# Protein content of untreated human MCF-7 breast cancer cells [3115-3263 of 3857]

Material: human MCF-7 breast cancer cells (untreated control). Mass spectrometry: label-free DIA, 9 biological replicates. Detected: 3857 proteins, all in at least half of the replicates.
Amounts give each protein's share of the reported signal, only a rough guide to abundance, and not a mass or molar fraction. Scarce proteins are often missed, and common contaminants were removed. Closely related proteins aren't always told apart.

3115. TRAF-type zinc finger domain-containing protein 1 (TRAFD1) | 22 ppm
3116. Lymphoid-specific helicase (HELLS) | 21 ppm
3117. Zinc finger protein 512B (ZNF512B) | 21 ppm
3118. Large ribosomal subunit protein mL55 (MRPL55) | 21 ppm
3119. Protein mono-ADP-ribosyltransferase PARP10 (PARP10) | 21 ppm
3120. Enhancer of mRNA-decapping protein 3 (EDC3) | 21 ppm
3121. Serine/threonine-protein kinase 10 (STK10) | 21 ppm
3122. Origin recognition complex subunit 4 (ORC4) | 21 ppm
3123. Multivesicular body subunit 12A (MVB12A) | 21 ppm
3124. Probable ATP-dependent RNA helicase DDX52 (DDX52) | 21 ppm
3125. NIF3-like protein 1 (NIF3L1) | 21 ppm
3126. Pleiotropic regulator 1 (PLRG1) | 21 ppm
3127. TBC1 domain family member 10A (TBC1D10A) | 21 ppm
3128. MAP kinase-activated protein kinase 2 (MAPKAPK2) | 21 ppm
3129. Conserved oligomeric Golgi complex subunit 6 (COG6) | 21 ppm
3130. DDB1- and CUL4-associated factor 8 (DCAF8) | 21 ppm
3131. Phosphoribosyl pyrophosphate synthase-associated protein 1 (PRPSAP1) | 21 ppm
3132. Vacuolar fusion protein CCZ1 homolog B (CCZ1B/CCZ1) | 21 ppm
3133. Neural cell adhesion molecule L1 (L1CAM) | 21 ppm
3134. A-kinase anchor protein 8-like (AKAP8L) | 21 ppm
3135. Receptor expression-enhancing protein 4 (REEP4) | 21 ppm
3136. Pre-mRNA-splicing factor ATP-dependent RNA helicase PRP16 (DHX38) | 21 ppm
3137. Interferon regulatory factor 2-binding protein 2 (IRF2BP2) | 21 ppm
3138. ADP-ribosylation factor-like protein 6-interacting protein 4 (ARL6IP4) | 21 ppm
3139. SCY1-like protein 2 (SCYL2) | 21 ppm
3140. Vacuolar protein sorting-associated protein 53 homolog (VPS53) | 21 ppm
3141. Ribosomal RNA processing protein 1 homolog B (RRP1B) | 21 ppm
3142. Phosphoserine phosphatase (PSPH) | 21 ppm
3143. Ubiquitin-protein ligase E3C (UBE3C) | 21 ppm
3144. Protein Hook homolog 2 (HOOK2) | 21 ppm
3145. Epidermal growth factor receptor kinase substrate 8-like protein 1 (EPS8L1) | 21 ppm
3146. Ubiquitin-like protein 7 (UBL7) | 21 ppm
3147. Mitochondrial import inner membrane translocase subunit TIM14 (DNAJC19) | 21 ppm
3148. Protein PRRC2A (PRRC2A) | 21 ppm
3149. Bcl2-associated agonist of cell death (BAD) | 21 ppm
3150. E3 ubiquitin-protein ligase TRIM47 (TRIM47) | 21 ppm
3151. Disks large homolog 1 (DLG1) | 21 ppm
3152. Nucleolar complex protein 3 homolog (NOC3L) | 21 ppm
3153. UPF0598 protein C8orf82 (C8orf82) | 21 ppm
3154. Fatty-acid amide hydrolase 1 (FAAH) | 21 ppm
3155. Beta-adrenergic receptor kinase 1 (GRK2) | 21 ppm
3156. Solute carrier family 35 member E1 (SLC35E1) | 21 ppm
3157. Rab3 GTPase-activating protein catalytic subunit (RAB3GAP1) | 21 ppm
3158. Surfeit locus protein 2 (SURF2) | 21 ppm
3159. Breast cancer anti-estrogen resistance protein 1 (BCAR1) | 21 ppm
3160. 1,4-alpha-glucan-branching enzyme (GBE1) | 21 ppm
3161. DCN1-like protein 5 (DCUN1D5) | 21 ppm
3162. Ras GTPase-activating-like protein IQGAP3 (IQGAP3) | 21 ppm
3163. Dehydrogenase/reductase SDR family member 1 (DHRS1) | 21 ppm
3164. Striatin (STRN) | 21 ppm
3165. Bleomycin hydrolase (BLMH) | 21 ppm
3166. Tetratricopeptide repeat protein 27 (TTC27) | 21 ppm
3167. Dehydrogenase/reductase SDR family member 7B (DHRS7B) | 21 ppm
3168. Polypeptide N-acetylgalactosaminyltransferase 12 (GALNT12) | 21 ppm
3169. Integrin-linked kinase-associated serine/threonine phosphatase 2C (ILKAP) | 21 ppm
3170. Endoplasmic reticulum aminopeptidase 1 (ERAP1) | 21 ppm
3171. ADP-ribosylation factor-like protein 2-binding protein (ARL2BP) | 21 ppm
3172. Exocyst complex component 6B (EXOC6B) | 21 ppm
3173. Thymidylate synthase (TYMS) | 20 ppm
3174. Supervillin (SVIL) | 20 ppm
3175. Medium-chain acyl-CoA ligase ACSF2, mitochondrial (ACSF2) | 20 ppm
3176. GRIP1-associated protein 1 (GRIPAP1) | 20 ppm
3177. Protein CUSTOS (CUSTOS) | 20 ppm
3178. Calcium-binding protein 39 (CAB39) | 20 ppm
3179. RNA-binding protein 12B (RBM12B) | 20 ppm
3180. Elongator complex protein 3 (ELP3) | 20 ppm
3181. Hydroxymethylglutaryl-CoA lyase, mitochondrial (HMGCL) | 20 ppm
3182. Choline/ethanolamine transporter FLVCR2 (FLVCR2) | 20 ppm
3183. Arf-GAP with coiled-coil, ANK repeat and PH domain-containing protein 2 (ACAP2) | 20 ppm
3184. BSD domain-containing protein 1 (BSDC1) | 20 ppm
3185. Exosome complex component RRP46 (EXOSC5) | 20 ppm
3186. Endonuclease domain-containing 1 protein (ENDOD1) | 20 ppm
3187. Rho-associated protein kinase 1 (ROCK1) | 20 ppm
3188. DNA polymerase delta catalytic subunit (POLD1) | 20 ppm
3189. RNA polymerase-associated protein CTR9 homolog (CTR9) | 20 ppm
3190. NAD kinase 2, mitochondrial (NADK2) | 20 ppm
3191. Glutamine amidotransferase-like class 1 domain-containing protein 1 (GATD1) | 20 ppm
3192. Oligoribonuclease, mitochondrial (REXO2) | 20 ppm
3193. PIH1 domain-containing protein 1 (PIH1D1) | 20 ppm
3194. Calcium/calmodulin-dependent protein kinase type II subunit delta (CAMK2D) | 20 ppm
3195. Ras GTPase-activating protein 1 (RASA1) | 20 ppm
3196. N(6)-adenosine-methyltransferase catalytic subunit METTL3 (METTL3) | 20 ppm
3197. WD repeat-containing protein 26 (WDR26) | 20 ppm
3198. WD repeat-containing protein 11 (WDR11) | 20 ppm
3199. Afadin (AFDN) | 20 ppm
3200. Desmoglein-2 (DSG2) | 20 ppm
3201. Regulator of nonsense transcripts 3B (UPF3B) | 20 ppm
3202. Leucine-rich repeat-containing protein 40 (LRRC40) | 20 ppm
3203. Microtubule-associated protein 1S (MAP1S) | 20 ppm
3204. Coiled-coil domain-containing protein 25 (CCDC25) | 20 ppm
3205. HCLS1-associated protein X-1 (HAX1) | 20 ppm
3206. Retinol dehydrogenase 14 (RDH14) | 20 ppm
3207. Coiled-coil domain-containing protein 93 (CCDC93) | 20 ppm
3208. m7GpppX diphosphatase (DCPS) | 20 ppm
3209. Exocyst complex component 1 (EXOC1) | 20 ppm
3210. Zinc finger CCCH domain-containing protein 11A (ZC3H11A) | 20 ppm
3211. m-AAA protease-interacting protein 1, mitochondrial (MAIP1) | 20 ppm
3212. Regulator of G-protein signaling 10 (RGS10) | 20 ppm
3213. Importin-11 (IPO11) | 20 ppm
3214. UBX domain-containing protein 7 (UBXN7) | 20 ppm
3215. Golgin subfamily A member 4 (GOLGA4) | 20 ppm
3216. DNA repair protein XRCC1 (XRCC1) | 20 ppm
3217. Ester hydrolase C11orf54 (C11orf54) | 20 ppm
3218. Bromodomain-containing protein 4 (BRD4) | 20 ppm
3219. Suppressor of tumorigenicity 14 protein (ST14) | 20 ppm
3220. Cleavage and polyadenylation specificity factor subunit 4 (CPSF4) | 20 ppm
3221. Neuroguidin (NGDN) | 20 ppm
3222. DNA replication complex GINS protein PSF1 (GINS1) | 20 ppm
3223. WD repeat-containing protein 44 (WDR44) | 20 ppm
3224. Golgin subfamily A member 3 (GOLGA3) | 20 ppm
3225. Double-strand break repair protein MRE11 (MRE11) | 20 ppm
3226. Calcium/calmodulin-dependent protein kinase type II subunit gamma (CAMK2G) | 19 ppm
3227. Annexin A9 (ANXA9) | 19 ppm
3228. Interferon-induced 35 kDa protein (IFI35) | 19 ppm
3229. Centrosomal protein 43 (CEP43) | 19 ppm
3230. Pyruvate dehydrogenase phosphatase regulatory subunit, mitochondrial (PDPR) | 19 ppm
3231. Plexin-B2 (PLXNB2) | 19 ppm
3232. Oxidation resistance protein 1 (OXR1) | 19 ppm
3233. Cyclin-dependent kinase 7 (CDK7) | 19 ppm
3234. Complement decay-accelerating factor (CD55) | 19 ppm
3235. Nuclear cap-binding protein subunit 3 (NCBP3) | 19 ppm
3236. Mitochondrial intermediate peptidase (MIPEP) | 19 ppm
3237. Acyl-CoA (8-3)-desaturase (FADS1) | 19 ppm
3238. Galectin-related protein (LGALSL) | 19 ppm
3239. Lysine-rich nucleolar protein 1 (KNOP1) | 19 ppm
3240. RNA-binding protein 34 (RBM34) | 19 ppm
3241. Armadillo repeat-containing protein 1 (ARMC1) | 19 ppm
3242. GTPase Era, mitochondrial (ERAL1) | 19 ppm
3243. Vacuolar protein sorting-associated protein 33A (VPS33A) | 19 ppm
3244. Pre-mRNA-splicing factor 38B (PRPF38B) | 19 ppm
3245. Serine hydrolase RBBP9 (RBBP9) | 19 ppm
3246. Bcl-2-like protein 1 (BCL2L1) | 19 ppm
3247. Glycogen debranching enzyme (AGL) | 19 ppm
3248. SLIT-ROBO Rho GTPase-activating protein 2 (SRGAP2) | 19 ppm
3249. Exosome complex component RRP4 (EXOSC2) | 19 ppm
3250. Protein mono-ADP-ribosyltransferase PARP14 (PARP14) | 19 ppm
3251. 28S rRNA (cytosine-C(5))-methyltransferase (NSUN5) | 19 ppm
3252. Peptide deformylase, mitochondrial (PDF) | 19 ppm
3253. NAD-dependent malic enzyme, mitochondrial (ME2) | 19 ppm
3254. Heme oxygenase 1 (HMOX1) | 19 ppm
3255. Small ribosomal subunit protein mS35 (MRPS35) | 19 ppm
3256. DNA methyltransferase 1-associated protein 1 (DMAP1) | 19 ppm
3257. Cytokine-like nuclear factor N-PAC (GLYR1) | 19 ppm
3258. DNA mismatch repair protein Msh3 (MSH3) | 19 ppm
3259. RNA demethylase ALKBH5 (ALKBH5) | 19 ppm
3260. Progesterone receptor (PGR) | 19 ppm
3261. RAC-beta serine/threonine-protein kinase (AKT2) | 19 ppm
3262. SH2/SH3 adapter protein NCK1 (NCK1) | 19 ppm
3263. Armadillo repeat-containing X-linked protein 3 (ARMCX3) | 19 ppm